Mus musculus Rho guanine nucleotide exchange factor 3 (Arhgef3)

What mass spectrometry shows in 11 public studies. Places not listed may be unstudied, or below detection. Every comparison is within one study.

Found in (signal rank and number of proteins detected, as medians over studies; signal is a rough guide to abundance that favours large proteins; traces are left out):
• peritoneal macrophages [#3800 of 6800 (1 study)]
• lung [#5500 of 8800 (2 studies, 5200 to 5900)]
• kidney glomerulus [#5900 of 8800 (1 study)]
• glomeruli [#6400 of 9700 (1 study)]

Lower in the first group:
• LPS and IL-4 (24 h) vs naive [CD19+ B cells sorted from lymph nodes of adult C57BL/6 mice]: quantified only in naive (n=3)
• Compound 27 Elovl1 inhibitor (7 days) vs vehicle [membrane fraction of bone marrow cells from INR leukemic mice co-cultured with bone marrow endothelial cells]: 1.7× (n=3)
• wild-type C. rodentium-attached cells (6 dpi) vs uninfected [EpCAM+ colonic epithelial cells sorted from distal colon of C57BL/6 mice]: 1.6× (n=3)
• CRM12 C. rodentium-attached cells (6 dpi) vs uninfected [EpCAM+ colonic epithelial cells sorted from distal colon of C57BL/6 mice]: 1.6× (n=3)
• 6-AN/Cys@ZIF-8 (24 h) vs untreated [mouse Hepa1-6 hepatoma cells]: 1.7× (n=4)

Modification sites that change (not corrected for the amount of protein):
• S398 phosphorylation (Q91X46): TrkC D240A;D242A knock-in vs wild type [cortex of 4-6 week-old mice]: 1.5× higher (n=4)
• Y6 phosphotyrosine (Q91X46): Fgfr2 lacking exon 18 vs full-length Fgfr2 [mouse NMuMG mammary epithelial cells stably expressing the indicated construct]: 6× higher (n=3)